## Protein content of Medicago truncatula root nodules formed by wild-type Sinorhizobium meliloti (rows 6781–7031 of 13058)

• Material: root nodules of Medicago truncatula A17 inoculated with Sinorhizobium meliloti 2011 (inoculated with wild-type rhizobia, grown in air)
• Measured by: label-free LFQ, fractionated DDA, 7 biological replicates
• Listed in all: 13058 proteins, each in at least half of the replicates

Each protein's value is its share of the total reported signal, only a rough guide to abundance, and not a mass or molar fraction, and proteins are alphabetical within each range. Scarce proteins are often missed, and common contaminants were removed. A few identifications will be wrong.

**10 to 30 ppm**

| Id | Description | Matched species |
| --- | --- | --- |
| 11405928 | C2 and GRAM domain plant-like protein | Medicago truncatula |
| 11406853 | Mannosyltransferase | Medicago truncatula |
| 11407507 | Transmembrane protein | Medicago truncatula |
| 11407971 | Putative aminoacyltransferase, E1 ubiquitin-activating enzyme | Medicago truncatula |
| 11407977 | Xyloglucan endotransglucosylase/hydrolase | Medicago truncatula |
| 11408135 | Paired amphipathic helix SIN3-like protein | Medicago truncatula |
| 11409138 | Peroxisomal targeting signal 1 receptor | Medicago truncatula |
| 11409562 | DNA-directed RNA polymerase III subunit RPC5-like protein | Medicago truncatula |
| 11409733 | Microfibrillar-associated-like protein | Medicago truncatula |
| 11410591 | Putative aminoacyltransferase, E1 ubiquitin-activating enzyme | Medicago truncatula |
| 11410857 | Inositol 2-dehydrogenase-like protein | Medicago truncatula |
| 11410880 | Pantoate-beta-alanine ligase | Medicago truncatula |
| 11410891 | Glycosyltransferase | Medicago truncatula |
| 11411226 | Transmembrane protein, putative | Medicago truncatula |
| 11411514 | Putative alcohol dehydrogenase | Medicago truncatula |
| 11411613 | 60S ribosomal protein L5-2 | Medicago truncatula |
| 11411921 | Putative tetratricopeptide-like helical domain-containing protein | Medicago truncatula |
| 11413802 | Protein transport protein Sec61 subunit beta | Medicago truncatula |
| 11414125 | MAP kinase kinase kinase-like protein | Medicago truncatula |
| 11414324 | Organic solute transporter ostalpha protein | Medicago truncatula |
| 11417003 | Putative signal peptidase I | Medicago truncatula |
| 11417927 | Gamma-glutamylcyclotransferase | Medicago truncatula |
| 11417961 | NB-ARC domain disease resistance protein | Medicago truncatula |
| 11418223 | tRNA-dihydrouridine(47) synthase | Medicago truncatula |
| 11418567 | Protein DETOXIFICATION | Medicago truncatula |
| 11419223 | Eukaryotic translation initiation factor 3 subunit C | Medicago truncatula |
| 11419459 | Uncharacterized protein | Medicago truncatula |
| 11419594 | Putative nucleotide-sugar transporter | Medicago truncatula |
| 11419640 | Uncharacterized protein | Medicago truncatula |
| 11420023 | PAS domain tyrosine kinase family protein | Medicago truncatula |
| 11420050 | Glycosyltransferase | Medicago truncatula |
| 11420203 | Chitinase | Medicago truncatula |
| 11420244 | Putative non-specific serine/threonine protein kinase | Medicago truncatula |
| 11420245 | Alpha-1,3/1,6-mannosyltransferase ALG2-like protein | Medicago truncatula |
| 11420516 | Probable 6-phosphogluconolactonase | Medicago truncatula |
| 11421071 | Putative sirohydrochlorin ferrochelatase | Medicago truncatula |
| 11421816 | Cytochrome P450 family ent-kaurenoic acid oxidase | Medicago truncatula |
| 11422065 | BGGP beta-1-3-galactosyl-O-glycosyl-glycoprotein | Medicago truncatula |
| 11422163 | Exosome complex exonuclease RRP40 | Medicago truncatula |
| 11422735 | Isoaspartyl peptidase/L-asparaginase | Medicago truncatula |
| 11422850 | Pti1-like kinase | Medicago truncatula |
| 11423680 | DNA-binding protein alba protein | Medicago truncatula |
| 11423941 | Enoyl-CoA hydratase/isomerase family protein | Medicago truncatula |
| 11423993 | DUF1499 family protein | Medicago truncatula |
| 11424466 | Enoyl-(Acyl carrier) reductase | Medicago truncatula |
| 11425076 | Phloem protein 2-B11 | Medicago truncatula |
| 11425266 | GRAS family transcription factor | Medicago truncatula |
| 11427581 | Elongation factor Ts, mitochondrial | Medicago truncatula |
| 11428991 | Iron donor protein CyaY | Medicago truncatula |
| 11429563 | TIME FOR coffee-like protein, putative | Medicago truncatula |
| 11430021 | Calcium-binding EF-hand protein | Medicago truncatula |
| 11430027 | Putative transcription factor interactor and regulator LIM family | Medicago truncatula |
| 11430085 | Kinesin-like protein | Medicago truncatula |
| 11430437 | 50S ribosomal protein L17 | Medicago truncatula |
| 11430654 | Import inner membrane translocase subunit TIM22 | Medicago truncatula |
| 11430668 | Glycosyltransferase | Medicago truncatula |
| 11431444 | Transmembrane protein, putative | Medicago truncatula |
| 11431614 | Putative zinc/iron permease | Medicago truncatula |
| 11431963 | RNA-dependent RNA polymerase | Medicago truncatula |
| 11432837 | 2Fe-2S iron-sulfur cluster-binding domain protein | Medicago truncatula |
| 11432905 | Ubiquitin-associated/TS-N domain protein, putative | Medicago truncatula |
| 11433250 | Alpha/beta fold hydrolase | Medicago truncatula |
| 11433487 | Putative hydroquinone glucosyltransferase | Medicago truncatula |
| 11433736 | RNA recognition motif | Medicago truncatula |
| 11435352 | OPI10-like protein | Medicago truncatula |
| 11436118 | Methyltransferase | Medicago truncatula |
| 11436208 | Alpha/beta hydrolase family protein | Medicago truncatula |
| 11436699 | Cytochrome P450 family 71 protein | Medicago truncatula |
| 11437079 | Glycoprotein family protein | Medicago truncatula |
| 11437121 | Putative target SNARE coiled-coil domain-containing protein | Medicago truncatula |
| 11437572 | Cyclic nucleotide-gated ion channel-like protein | Medicago truncatula |
| 11437807 | 1-O-acylglucose:anthocyanin acyltransferase | Medicago truncatula |
| 11437947 | Histone-lysine N-methyltransferase SUVR2-like protein | Medicago truncatula |
| 11438427 | Pattern formation protein GNOM protein | Medicago truncatula |
| 11438798 | BSD domain protein | Medicago truncatula |
| 11439904 | Putative RIN4, pathogenic type III effector avirulence factor Avr cleavage | Medicago truncatula |
| 11440123 | Histone acetyltransferase HAC-like protein, putative | Medicago truncatula |
| 11440203 | Aldo/keto reductase family oxidoreductase | Medicago truncatula |
| 11440452 | Putative transcription factor WD40-like family | Medicago truncatula |
| 11441033 | Patellin-3 protein | Medicago truncatula |
| 11441719 | Peroxiredoxin | Medicago truncatula |
| 11443426 | Secondary thiamine-phosphate synthase enzyme | Medicago truncatula |
| 11443506 | Putative Translin family | Medicago truncatula |
| 11443540 | Putative transcription factor Hap3/NF-YB family | Medicago truncatula |
| 11443683 | Transmembrane protein, putative | Medicago truncatula |
| 11445174 | Cysteine synthase | Medicago truncatula |
| 11445794 | Mitotic checkpoint protein prcc-carboxy-term protein | Medicago truncatula |
| 11446052 | Plant/F18G18-200 protein | Medicago truncatula |
| 11446324 | Plant/F14N23-6 protein | Medicago truncatula |
| 25479424 | Ubiquitin-like modifier-activating enzyme ATG7 | Medicago truncatula |
| 25480204 | Cytochrome b5-like heme/steroid-binding domain protein | Medicago truncatula |
| 25480849 | C2 calcium/lipid-binding and GRAM domain protein | Medicago truncatula |
| 25483154 | Guanine nucleotide-binding-like protein | Medicago truncatula |
| 25483453 | Thioredoxin reductase | Medicago truncatula |
| 25483793 | O-linked N-acetylglucosamine transferase, putative | Medicago truncatula |
| 25483846 | Putative transcription factor Hap3/NF-YB family | Medicago truncatula |
| 25483897 | Putative delta(14)-sterol reductase | Medicago truncatula |
| 25483982 | Membrane magnesium transporter | Medicago truncatula |
| 25484160 | Putative tetraspanin/Peripherin | Medicago truncatula |
| 25484786 | DegP protease | Medicago truncatula |
| 25484992 | Alpha-(1,4)-fucosyltransferase-like protein | Medicago truncatula |
| 25485422 | Na+/H+ antiporter | Medicago truncatula |
| 25485463 | Amino-acid permease BAT1-like protein | Medicago truncatula |
| 25486318 | FAD-binding berberine family protein | Medicago truncatula |
| 25487079 | Coiled-coil protein | Medicago truncatula |
| 25487136 | Chalcone-flavonone isomerase family protein | Medicago truncatula |
| 25488002 | Ubiquitin receptor RAD23 | Medicago truncatula |
| 25488510 | Ribonucleoside-diphosphate reductase | Medicago truncatula |
| 25489336 | NAD(P)-binding rossmann-fold protein | Medicago truncatula |
| 25490550 | Polyamine oxidase-like protein | Medicago truncatula |
| 25491373 | Katanin p60 ATPase-containing subunit A1 | Medicago truncatula |
| 25491617 | DUF641 family protein | Medicago truncatula |
| 25492262 | Fission ELM1 protein | Medicago truncatula |
| 25492818 | ADP-ribosylation factor GTPase-activating protein AGD10 | Medicago truncatula |
| 25493272 | Copper-transporting ATPase PAA1, putative | Medicago truncatula |
| 25493283 | Putative NAD(P)-binding domain-containing protein | Medicago truncatula |
| 25493819 | GDSL-like lipase/acylhydrolase | Medicago truncatula |
| 25494002 | Putative aminoacyltransferase, E1 ubiquitin-activating enzyme | Medicago truncatula |
| 25494011 | DUF21 domain plant protein | Medicago truncatula |
| 25494166 | Receptor-like kinase | Medicago truncatula |
| 25494210 | XH/XS domain protein | Medicago truncatula |
| 25495469 | Armadillo/beta-catenin-like repeat protein | Medicago truncatula |
| 25495576 | Proline-rich spliceosome-associated family protein, putative | Medicago truncatula |
| 25495705 | Putative HAUS augmin-like complex subunit 6 | Medicago truncatula |
| 25497584 | Disease resistance protein (CC-NBS-LRR class) family protein | Medicago truncatula |
| 25497919 | Polygalacturonase inhibitor | Medicago truncatula |
| 25497956 | Nucleoporin-like protein | Medicago truncatula |
| 25498292 | ER lumen protein-retaining receptor | Medicago truncatula |
| 25499225 | Deoxyhypusine hydroxylase | Medicago truncatula |
| 25499316 | Phenylalanine ammonia-lyase | Medicago truncatula |
| 25499681 | Chitinase / Hevein / PR-4 / Wheatwin2 | Medicago truncatula |
| 25499683 | Putative tRNA(His) guanylyltransferase | Medicago truncatula |
| 25501002 | Nucleotidyltransferase family protein | Medicago truncatula |
| 25501437 | Plant poly(A)+ RNA export protein | Medicago truncatula |
| 25502047 | DUF2365 family protein | Medicago truncatula |
| 25502090 | BEL1-related homeotic protein | Medicago truncatula |
| 25502342 | Peptidyl-prolyl cis-trans isomerase | Medicago truncatula |
| 25502398 | LRR and NB-ARC domain disease resistance protein | Medicago truncatula |
| 25502474 | Receptor-like kinase | Medicago truncatula |
| 25502904 | LRR and NB-ARC domain disease resistance protein | Medicago truncatula |
| A0A072TRM2 | LRR receptor-like kinase | Medicago truncatula |
| A0A072TWG7 | PH-GRAM1-TCB1D9-TCB1D9B domain protein | Medicago truncatula |
| A0A072TXD7 | GDSL-like lipase/acylhydrolase | Medicago truncatula |
| A0A072U0A1 | Cytochrome P450 family protein | Medicago truncatula |
| A0A072U349 | Inosine-uridine preferring nucleoside hydrolase | Medicago truncatula |
| A0A072U4E4 | Ion channel regulatory protein UNC-93 | Medicago truncatula |
| A0A072U4Q6 | ENTH/VHS-like protein | Medicago truncatula |
| A0A072UDY4 | Heavy metal-associated domain protein | Medicago truncatula |
| A0A072UJ55 | 2-phosphoglycerate kinase | Medicago truncatula |
| A0A072UJ96 | Growth inhibition and differentiation-like protein, putative | Medicago truncatula |
| A0A072UMH1 | Cellulose synthase-like protein D3 | Medicago truncatula |
| A0A072UPN4 | Homeobox domain protein | Medicago truncatula |
| A0A072UQA8 | ATP-dependent chaperone ClpB | Medicago truncatula |
| A0A072URQ0 | Glycerophosphoryl diester phosphodiesterase family protein | Medicago truncatula |
| A0A072V2W7 | Group 1 family glycosyltransferase | Medicago truncatula |
| A0A072VDF9 | Transcription factor bHLH122-like protein | Medicago truncatula |
| A0A072VDP4 | Haloacid dehalogenase-like hydrolase | Medicago truncatula |
| A0A072VG83 | Phospholipase | Medicago truncatula |
| A0A072VLQ3 | Hyoscyamine 6-dioxygenase-like protein | Medicago truncatula |
| A0A072VN67 | Transcription factor jumonji domain protein | Medicago truncatula |
| A6NA79 | Catalytic/protein phosphatase type 2C | Medicago truncatula |
| AIH | Agmatine deiminase | Medicago truncatula |
| anmK | Putative anhydro-N-acetylmuramic acid kinase | Sinorhizobium meliloti |
| atpI | Putative F0F1 ATP synthase,subunit I transmembrane protein | Sinorhizobium meliloti |
| B7FK31 | UDP-glucose 4-epimerase | Medicago truncatula |
| cobF | putative Precorrin-6A synthase (deacetylating) | Sinorhizobium meliloti |
| cobI | putative precorrin-2 C20-methyltransferase | Sinorhizobium meliloti |
| ctrA | Cell cycle transcriptional regulator CtrA,autoregulated,response regulator | Sinorhizobium meliloti |
| cycK | Cytochrome C-type biogenesis transmembrane protein | Sinorhizobium meliloti |
| dppF2 | Putative dipeptide transport ATP-binding ABC transporter | Sinorhizobium meliloti |
| fadD | Long-chain-fatty-acid-CoA ligase | Sinorhizobium meliloti |
| G7I545 | BZIP transcription factor | Medicago truncatula |
| G7I578 | Plant-specific B3-DNA-binding domain protein | Medicago truncatula |
| G7I9V0 | Heterotrimeric GTP-binding protein alpha subunit, putative | Medicago truncatula |
| G7IVW0 | Putative transcription factor Hap3/NF-YB family | Medicago truncatula |
| G7IXY9 | Prolyl-tRNA synthetase family protein | Medicago truncatula |
| G7IYN4 | Disease resistance protein (CC-NBS-LRR class) family protein | Medicago truncatula |
| G7J3L8 | OSBP(Oxysterol-binding protein)-related protein 1C | Medicago truncatula |
| G7J6S2 | Polypyrimidine tract-binding-like protein | Medicago truncatula |
| G7J8S4 | Cystatin domain-containing protein | Medicago truncatula |
| G7JCV7 | Mediator of RNA polymerase II transcription subunit 17 | Medicago truncatula |
| G7JJX7 | BZIP transcription factor | Medicago truncatula |
| G7JUE1 | Putative transcription factor WD40-like family | Medicago truncatula |
| G7K5B0 | Cystathionine beta-synthase (CBS) family protein | Medicago truncatula |
| G7KHG7 | Molybdopterin molybdenumtransferase | Medicago truncatula |
| G7KWG4 | Receptor-like kinase plant | Medicago truncatula |
| G7KYN0 | Alpha/beta hydrolase family protein | Medicago truncatula |
| G7L3I0 | Malic enzyme | Medicago truncatula |
| G7L9D8 | Heterogeneous nuclear ribonucleoprotein | Medicago truncatula |
| G7L9X3 | GDP-fucose protein O-fucosyltransferase | Medicago truncatula |
| G7LEM5 | GPN-loop GTPase 2 | Medicago truncatula |
| G7LHZ3 | Acyl-activating enzyme 17, peroxisomal protein, putative | Medicago truncatula |
| glgC | putative glucose-1-phosphate adenylyltransferase (ADP-glucose synthase)(ADP-glucose pyrophosphorylase) | Sinorhizobium meliloti |
| gst12 | putative glutathione S-transferase | Sinorhizobium meliloti |
| helO | ATP-dependent helicase | Sinorhizobium meliloti |
| hmgA | Homogentisate 1,2-dioxygenase | Sinorhizobium meliloti |
| hypR | Transcriptional repressor of the hydroxyproline uptake system HypMNPQ | Sinorhizobium meliloti |
| ID:35917223 | hypothetical protein | Sinorhizobium meliloti |
| ID:35918669 | putative phosphoketolase | Sinorhizobium meliloti |
| ID:35934538 | Putative TRAP-type quinic acid transporter,small permease component | Sinorhizobium meliloti |
| ID:35935307 | Putative secretion protein,hlyD family | Sinorhizobium meliloti |
| ID:35936314 | putative sugar amine ABC transporter,periplasmic solute-binding protein | Sinorhizobium meliloti |
| ID:35936429 | Putative ABC transporter | Sinorhizobium meliloti |
| ID:35936795 | Putative 4-deoxy-L-threo-5-hexulose-uronate ketol-isomerase | Sinorhizobium meliloti |
| ID:35965970 | putative transmembrane protein | Sinorhizobium meliloti |
| ID:35966386 | putative transmembrane signal peptide protein | Sinorhizobium meliloti |
| ID:35966427 | Putative quinone oxidoreductase | Sinorhizobium meliloti |
| ID:35966547 | hypothetical protein | Sinorhizobium meliloti |
| ID:35966713 | hypothetical protein | Sinorhizobium meliloti |
| ID:35966766 | Putative DNA polymerase III chi subunit | Sinorhizobium meliloti |
| ID:35966812 | hypothetical protein | Sinorhizobium meliloti |
| ID:35967089 | Putative S-formylglutathione hydrolase | Sinorhizobium meliloti |
| ID:35967107 | putative transmembrane protein | Sinorhizobium meliloti |
| ID:35967126 | hypothetical protein | Sinorhizobium meliloti |
| ID:35967281 | hypothetical protein | Sinorhizobium meliloti |
| ID:35968137 | putative MFS permease | Sinorhizobium meliloti |
| ID:35968380 | hypothetical protein | Sinorhizobium meliloti |
| ID:35968399 | Hypothetical protein | Sinorhizobium meliloti |
| ID:35968476 | Hydrolase phosphatase | Sinorhizobium meliloti |
| ID:35968750 | hypothetical protein | Sinorhizobium meliloti |
| ID:35969263 | hypothetical protein | Sinorhizobium meliloti |
| kduD | 2-deoxy-D-gluconate 3-dehydrogenase | Sinorhizobium meliloti |
| MTR_0392s0010 | Putative CBS domain, immunoglobulin E-set | Medicago truncatula |
| MTR_0590s0010 | Glucose-6-phosphate 1-dehydrogenase | Medicago truncatula |
| MTR_1g012620 | Myosin heavy chain-like protein | Medicago truncatula |
| MTR_1g021638 | Putative Gnk2-like domain-containing protein | Medicago truncatula |
| MTR_1g037570 | SET domain protein | Medicago truncatula |
| MTR_1g079767 | Nucleic acid-binding, OB-fold-like protein | Medicago truncatula |
| MTR_1g083790 | Syntaxin of plants protein | Medicago truncatula |
| MTR_1g093060 | 50S ribosomal protein L3P | Medicago truncatula |
| MTR_2g023120 | Peptidyl-prolyl cis-trans isomerase | Medicago truncatula |
| MTR_2g084630 | DNA/RNA helicase | Medicago truncatula |
| MTR_3g054130 | EPS15-like domain protein | Medicago truncatula |
| MTR_3g103270 | Calcium-transporting ATPase | Medicago truncatula |
| MTR_3g436500 | Nodule Cysteine-Rich (NCR) secreted peptide | Medicago truncatula |
| MTR_3g463610 | Acetyltransferase (GNAT) domain protein | Medicago truncatula |
| MTR_3g465570 | LRR and ubiquitin-like domain plant-like protein | Medicago truncatula |
| MTR_4g021715 | Import inner membrane translocase protein | Medicago truncatula |
| MTR_5g057910 | Nodule Cysteine-Rich (NCR) secreted peptide | Medicago truncatula |
| MTR_5g094740 | CBS domain protein/transporter associated domain protein | Medicago truncatula |
| MTR_7g055710 | UDP-glucosyltransferase family protein | Medicago truncatula |
| MTR_7g111650 | Meiotically up-regulated protein 71-like protein | Medicago truncatula |
| MTR_8g010310 | Gamma-thionin family protein | Medicago truncatula |
| prmA | Putative ribosomal protein L11 methyltransferase | Sinorhizobium meliloti |
| ribH1 | putative 6,7-dimethyl-8-ribityllumazine synthase | Sinorhizobium meliloti |
| rps16-2 | 30S ribosomal S16-like protein | Medicago truncatula |
| senC | Putative electron transport protein SCO1/SenC,cytochrome C oxidase assembly factor | Sinorhizobium meliloti |
| syrB3 | SyrB3 regulator | Sinorhizobium meliloti |
| TIL | Temperature-induced lipocalin | Medicago truncatula |
| uxuB | putative mannitol dehydrogenase | Sinorhizobium meliloti |
| xthA3 | Putative exodeoxyribonuclease III | Sinorhizobium meliloti |